**Rasgrp1, RAS guanyl-releasing protein 1, Rattus norvegicus**

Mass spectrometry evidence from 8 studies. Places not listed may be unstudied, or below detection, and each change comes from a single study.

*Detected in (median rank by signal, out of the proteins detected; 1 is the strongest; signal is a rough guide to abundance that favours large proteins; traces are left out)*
  lateral septum; #1800 of 3800 (1 study)
  hippocampus; #2300 of 5600 (5 studies, 2200 to 3500)
  neurointermediate lobe of pituitary; #3000 of 7400 (2 studies, 2500 to 3400)

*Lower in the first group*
  hippocampus of 8.5-month-old male rats | NHE6 knockout vs wild type | 1.5-fold (n=7)